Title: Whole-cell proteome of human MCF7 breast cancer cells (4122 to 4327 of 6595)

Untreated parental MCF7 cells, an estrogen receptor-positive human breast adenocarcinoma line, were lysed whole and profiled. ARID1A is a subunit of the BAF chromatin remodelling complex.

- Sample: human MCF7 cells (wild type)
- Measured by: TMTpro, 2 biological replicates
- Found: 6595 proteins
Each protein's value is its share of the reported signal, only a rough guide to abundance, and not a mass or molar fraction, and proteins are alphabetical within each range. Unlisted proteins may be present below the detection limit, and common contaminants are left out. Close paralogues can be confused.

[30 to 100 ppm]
- AAMDC (Mth938 domain-containing protein) [Q9H7C9]
- AARSD1 (Alanyl-tRNA editing protein Aarsd1) [Q9BTE6]
- ACBD6 (Acyl-CoA-binding domain-containing protein 6) [Q9BR61]
- ACTR1A (Alpha-centractin) [P61163]
- ALG6 (Dolichyl pyrophosphate Man9GlcNAc2 alpha-1,3-glucosyltransferase) [Q9Y672]
- ANKRD13A (Ankyrin repeat domain-containing protein 13A) [Q8IZ07]
- ANKRD52 (Serine/threonine-protein phosphatase 6 regulatory ankyrin repeat subunit C) [Q8NB46]
- APAF1 (Apoptotic protease-activating factor 1) [O14727]
- APLP2 (Amyloid beta precursor like protein 2) [Q06481]
- ARIH2 (E3 ubiquitin-protein ligase ARIH2) [O95376]
- ARL6IP1 (ADP-ribosylation factor-like protein 6-interacting protein 1) [Q15041]
- ATAD2B (ATPase family AAA domain-containing protein 2B) [Q9ULI0]
- ATP2C1 (Calcium-transporting ATPase type 2C member 1) [P98194]
- ATXN7L3B (Ataxin-7-like protein 3B) [Q96GX2]
- BABAM1 (BRISC and BRCA1-A complex member 1) [Q9NWV8]
- BAG1 (BAG family molecular chaperone regulator 1) [Q99933]
- BCAR1 (Breast cancer anti-estrogen resistance protein 1) [P56945]
- BRMS1L (Breast cancer metastasis-suppressor 1-like protein) [Q5PSV4]
- BTD (Biotinidase) [P43251]
- C6orf89 (Bombesin receptor-activated protein C6orf89) [Q6UWU4]
- CCDC174 (Coiled-coil domain-containing protein 174) [Q6PII3]
- CDC42BPA (Serine/threonine-protein kinase MRCK alpha) [Q5VT25]
- CDC42EP4 (Cdc42 effector protein 4) [Q9H3Q1]
- CDCA2 (Cell division cycle-associated protein 2) [Q69YH5]
- CDK8 (Cyclin-dependent kinase 8) [P49336]
- CELSR2 (Cadherin EGF LAG seven-pass G-type receptor 2) [Q9HCU4]
- CEP97 (Centrosomal protein of 97 kDa) [Q8IW35]
- CHD7 (Chromodomain-helicase-DNA-binding protein 7) [Q9P2D1]
- CHMP2A (Charged multivesicular body protein 2a) [O43633]
- CHMP2B (Charged multivesicular body protein 2b) [Q9UQN3]
- CHMP3 (Charged multivesicular body protein 3) [Q9Y3E7]
- CLN8 (Protein CLN8) [Q9UBY8]
- CNKSR1 (Connector enhancer of kinase suppressor of ras 1) [Q969H4]
- CNOT2 (CCR4-NOT transcription complex subunit 2) [Q9NZN8]
- COA4 (Cytochrome c oxidase assembly factor 4 homolog, mitochondrial) [Q9NYJ1]
- COASY (Bifunctional coenzyme A synthase) [Q13057]
- COPS7B (COP9 signalosome complex subunit 7b) [Q9H9Q2]
- COQ5 (2-methoxy-6-polyprenyl-1,4-benzoquinol methylase, mitochondrial) [Q5HYK3]
- CRAT (Carnitine O-acetyltransferase) [P43155]
- CSPG4 (Chondroitin sulfate proteoglycan 4) [Q6UVK1]
- CTU2 (Cytoplasmic tRNA 2-thiolation protein 2) [Q2VPK5]
- DCTD (Deoxycytidylate deaminase) [P32321]
- DDX43 (Probable ATP-dependent RNA helicase DDX43) [Q9NXZ2]
- DGCR8 (Microprocessor complex subunit DGCR8) [Q8WYQ5]
- DHX35 (Probable ATP-dependent RNA helicase DHX35) [Q9H5Z1]
- DLG3 (Disks large homolog 3) [Q92796]
- DRAP1 (Dr1-associated corepressor) [Q14919]
- DSTYK (Dual serine/threonine and tyrosine protein kinase) [Q6XUX3]
- DUSP12 (Dual specificity protein phosphatase 12) [Q9UNI6]
- DYNC1I2 (Cytoplasmic dynein 1 intermediate chain 2) [Q13409]
- DYNC2LI1 (Cytoplasmic dynein 2 light intermediate chain 1) [Q8TCX1]
- ECD (Protein ecdysoneless homolog) [O95905]
- EHMT2 (Histone-lysine N-methyltransferase EHMT2) [Q96KQ7]
- ELMOD2 (ELMO domain-containing protein 2) [Q8IZ81]
- ELOC (Elongin-C) [Q15369]
- ELOVL1 (Very long chain fatty acid elongase 1) [Q9BW60]
- EMP2 (Epithelial membrane protein 2) [P54851]
- ENAH (Protein enabled homolog) [Q8N8S7]
- EPHB4 (Ephrin type-B receptor 4) [P54760]
- ERBB2 (Receptor tyrosine-protein kinase erbB-2) [P04626]
- ERGIC3 (Endoplasmic reticulum-Golgi intermediate compartment protein 3) [Q9Y282]
- ETHE1 (Persulfide dioxygenase ETHE1, mitochondrial) [O95571]
- FBXO21 (F-box only protein 21) [O94952]
- FLCN (Folliculin) [Q8NFG4]
- FN3K (Fructosamine-3-kinase) [Q9H479]
- FZD6 (Frizzled-6) [O60353]
- GALNT14 (Polypeptide N-acetylgalactosaminyltransferase 14) [Q96FL9]
- GATD1 (Glutamine amidotransferase-like class 1 domain-containing protein 1) [Q8NB37]
- GIT1 (ARF GTPase-activating protein GIT1) [Q9Y2X7]
- GIT2 (ARF GTPase-activating protein GIT2) [Q14161]
- GLT8D1 (Glycosyltransferase 8 domain-containing protein 1) [Q68CQ7]
- GMEB1 (Glucocorticoid modulatory element-binding protein 1) [Q9Y692]
- GOLGA7 (Golgin subfamily A member 7) [Q7Z5G4]
- GON7 (EKC/KEOPS complex subunit GON7) [Q9BXV9]
- GPATCH1 (G patch domain-containing protein 1) [Q9BRR8]
- GTF2A2 (Transcription initiation factor IIA subunit 2) [P52657]
- HAUS4 (HAUS augmin-like complex subunit 4) [Q9H6D7]
- HDHD2 (Haloacid dehalogenase-like hydrolase domain-containing protein 2) [Q9H0R4]
- HIKESHI (Protein Hikeshi) [Q53FT3]
- HIRIP3 (HIRA-interacting protein 3) [Q9BW71]
- HMG20B (SWI/SNF-related matrix-associated actin-dependent regulator of chromatin subfamily E member 1-related) [Q9P0W2]
- IBTK (Inhibitor of Bruton tyrosine kinase) [Q9P2D0]
- IFT172 (Intraflagellar transport protein 172 homolog) [Q9UG01]
- IRF3 (Interferon regulatory factor 3) [Q14653]
- ISCU (Iron-sulfur cluster assembly enzyme ISCU) [Q9H1K1]
- KDM5A (Lysine-specific demethylase 5A) [P29375]
- KGD4 (Alpha-ketoglutarate dehydrogenase component 4) [P82909]
- KIAA1143 (Uncharacterized protein KIAA1143) [Q96AT1]
- KIF1B (Kinesin-like protein KIF1B) [O60333]
- LCMT1 (Leucine carboxyl methyltransferase 1) [Q9UIC8]
- LDB1 (LIM domain-binding protein 1) [Q86U70]
- LIMS1 (LIM and senescent cell antigen-like-containing domain protein 1) [P48059]
- LPIN2 (Phosphatidate phosphatase LPIN2) [Q92539]
- LTV1 (Protein LTV1 homolog) [Q96GA3]
- MAEA (E3 ubiquitin-protein transferase MAEA) [Q7L5Y9]
- MAP2K7 (Dual specificity mitogen-activated protein kinase kinase 7) [O14733]
- MARS2 (Methionine--tRNA ligase, mitochondrial) [Q96GW9]
- MEAK7 (MTOR-associated protein MEAK7) [Q6P9B6]
- MED25 (Mediator of RNA polymerase II transcription subunit 25) [Q71SY5]
- MGAT5 (Alpha-1,6-mannosylglycoprotein 6-beta-N-acetylglucosaminyltransferase A) [Q09328]
- MPHOSPH6 (M-phase phosphoprotein 6) [Q99547]
- MRPL2 (Large ribosomal subunit protein uL2m) [Q5T653]
- MRPL35 (Large ribosomal subunit protein bL35m) [Q9NZE8]
- MRPS11 (Small ribosomal subunit protein uS11m) [P82912]
- MSRB2 (Methionine-R-sulfoxide reductase B2, mitochondrial) [Q9Y3D2]
- MTERF3 (Transcription termination factor 3, mitochondrial) [Q96E29]
- N4BP1 (NEDD4-binding protein 1) [O75113]
- NBDY (Negative regulator of P-body association) [A0A0U1RRE5]
- NCOA5 (Nuclear receptor coactivator 5) [Q9HCD5]
- NDOR1 (NADPH-dependent diflavin oxidoreductase 1) [Q9UHB4]
- NDUFS7 (NADH dehydrogenase [ubiquinone] iron-sulfur protein 7, mitochondrial) [O75251]
- NT5DC3 (5'-nucleotidase domain-containing protein 3) [Q86UY8]
- ORC1 (Origin recognition complex subunit 1) [Q13415]
- OSGEP (tRNA N6-adenosine threonylcarbamoyltransferase) [Q9NPF4]
- PCGF5 (Polycomb group RING finger protein 5) [Q86SE9]
- PDRG1 (p53 and DNA damage-regulated protein 1) [Q9NUG6]
- PDSS1 (All trans-polyprenyl-diphosphate synthase PDSS1) [Q5T2R2]
- PET100 (Protein PET100 homolog, mitochondrial) [P0DJ07]
- PGPEP1 (Pyroglutamyl-peptidase 1) [Q9NXJ5]
- PHF23 (PHD finger protein 23) [Q9BUL5]
- PKNOX2 (Homeobox protein PKNOX2) [Q96KN3]
- PLEKHG3 (Pleckstrin homology domain-containing family G member 3) [A1L390]
- PMS1 (PMS1 protein homolog 1) [P54277]
- PODXL (Podocalyxin) [O00592]
- POLI (DNA polymerase iota) [Q9UNA4]
- POLR1D (DNA-directed RNA polymerases I and III subunit RPAC2) [P0DPB6]
- POLR3C (DNA-directed RNA polymerase III subunit RPC3) [Q9BUI4]
- POMP (Proteasome maturation protein) [Q9Y244]
- PPCDC (Phosphopantothenoylcysteine decarboxylase) [Q96CD2]
- PPIC (Peptidyl-prolyl cis-trans isomerase C) [P45877]
- PRMT9 (Protein arginine N-methyltransferase 9) [Q6P2P2]
- PSMD10 (26S proteasome non-ATPase regulatory subunit 10) [O75832]
- PTCD2 (Pentatricopeptide repeat-containing protein 2, mitochondrial) [Q8WV60]
- PTDSS1 (Phosphatidylserine synthase 1) [P48651]
- QSOX1 (Sulfhydryl oxidase 1) [O00391]
- RAB24 (Ras-related protein Rab-24) [Q969Q5]
- RAB33B (Ras-related protein Rab-33B) [Q9H082]
- RAF1 (RAF proto-oncogene serine/threonine-protein kinase) [P04049]
- RBMX2 (RNA-binding motif protein, X-linked 2) [Q9Y388]
- REPIN1 (DNA-binding protein REPIN1) [Q9BWE0]
- RETREG2 (Reticulophagy regulator 2) [Q8NC44]
- RFT1 (Man(5)GlcNAc(2)-PP-dolichol translocation protein RFT1) [Q96AA3]
- RGPD5 (RANBP2-like and GRIP domain-containing protein 5/6) [Q99666]
- RNF14 (E3 ubiquitin-protein ligase RNF14) [Q9UBS8]
- RPS19BP1 (Active regulator of SIRT1) [Q86WX3]
- RPS27A (Ubiquitin-ribosomal protein eS31 fusion protein) [P62979]
- RPUSD2 (Pseudouridylate synthase RPUSD2) [Q8IZ73]
- SCAMP4 (Secretory carrier-associated membrane protein 4) [Q969E2]
- SDF2L1 (Stromal cell-derived factor 2-like protein 1) [Q9HCN8]
- SDR39U1 (Epimerase family protein SDR39U1) [Q9NRG7]
- SEC11C (Signal peptidase complex catalytic subunit SEC11C) [Q9BY50]
- SGF29 (SAGA-associated factor 29) [Q96ES7]
- SGPP1 (Sphingosine-1-phosphate phosphatase 1) [Q9BX95]
- SHC1 (SHC-transforming protein 1) [P29353]
- SLC19A1 (Reduced folate transporter) [P41440]
- SLC27A3 (Long-chain fatty acid transport protein 3) [Q5K4L6]
- SLC35F6 (Solute carrier family 35 member F6) [Q8N357]
- SLC37A4 (Glucose-6-phosphate exchanger SLC37A4) [O43826]
- SLC39A1 (Zinc transporter ZIP1) [Q9NY26]
- SLMAP (Sarcolemmal membrane-associated protein) [Q14BN4]
- SNAP29 (Synaptosomal-associated protein 29) [O95721]
- SNRPB2 (U2 small nuclear ribonucleoprotein B'') [P08579]
- SNX21 (Sorting nexin-21) [Q969T3]
- SOWAHC (Ankyrin repeat domain-containing protein SOWAHC) [Q53LP3]
- SP3 (Transcription factor Sp3) [Q02447]
- SPNS1 (Protein spinster homolog 1) [Q9H2V7]
- SPPL2A (Signal peptide peptidase-like 2A) [Q8TCT8]
- SRC (Proto-oncogene tyrosine-protein kinase Src) [P12931]
- SRXN1 (Sulfiredoxin-1) [Q9BYN0]
- STK10 (Serine/threonine-protein kinase 10) [O94804]
- STX3 (Syntaxin-3) [Q13277]
- TAPBP (Tapasin) [O15533]
- TBC1D30 (TBC1 domain family member 30) [Q9Y2I9]
- TBC1D7 (TBC1 domain family member 7) [Q9P0N9]
- TENT4B (Terminal nucleotidyltransferase 4B) [Q8NDF8]
- TGFBRAP1 (Transforming growth factor-beta receptor-associated protein 1) [Q8WUH2]
- TIMM21 (Mitochondrial import inner membrane translocase subunit Tim21) [Q9BVV7]
- TONSL (Tonsoku-like protein) [Q96HA7]
- TOP3B (DNA topoisomerase 3-beta-1) [O95985]
- TOR2A (Torsin-2A) [Q5JU69]
- TPRKB (EKC/KEOPS complex subunit TPRKB) [Q9Y3C4]
- TRABD (TraB domain-containing protein) [Q9H4I3]
- TRUB2 (Pseudouridylate synthase TRUB2, mitochondrial) [O95900]
- TUBA1A (Tubulin alpha-1A chain) [Q71U36]
- UBE2E1 (Ubiquitin-conjugating enzyme E2 E1) [P51965]
- UBE3B (Ubiquitin-protein ligase E3B) [Q7Z3V4]
- ULK3 (Serine/threonine-protein kinase ULK3) [Q6PHR2]
- UNC13B (Protein unc-13 homolog B) [O14795]
- UQCR10 (Cytochrome b-c1 complex subunit 9) [Q9UDW1]
- USF1 (Upstream stimulatory factor 1) [P22415]
- VPS13A (Intermembrane lipid transfer protein VPS13A) [Q96RL7]
- VPS13B (Intermembrane lipid transfer protein VPS13B) [Q7Z7G8]
- VPS72 (Vacuolar protein sorting-associated protein 72 homolog) [Q15906]
- WASHC2C (WASH complex subunit 2C) [Q9Y4E1]
- WBP2 (WW domain-binding protein 2) [Q969T9]
- WDR54 (WD repeat-containing protein 54) [Q9H977]
- WRAP53 (Telomerase Cajal body protein 1) [Q9BUR4]
- YBX2 (Y-box-binding protein 2) [Q9Y2T7]
- YBX3 (Y-box-binding protein 3) [P16989]
- YJU2 (Splicing factor YJU2) [Q9BW85]
- ZMYM4 (Zinc finger MYM-type protein 4) [Q5VZL5]
- ZMYND11 (Zinc finger MYND domain-containing protein 11) [Q15326]
- ZNF326 (DBIRD complex subunit ZNF326) [Q5BKZ1]
- ZNF512 (Zinc finger protein 512) [Q96ME7]
- ZNFX1 (NFX1-type zinc finger-containing protein 1) [Q9P2E3]
- ZWINT (Outer kinetochore KNL1 complex subunit ZWINT) [O95229]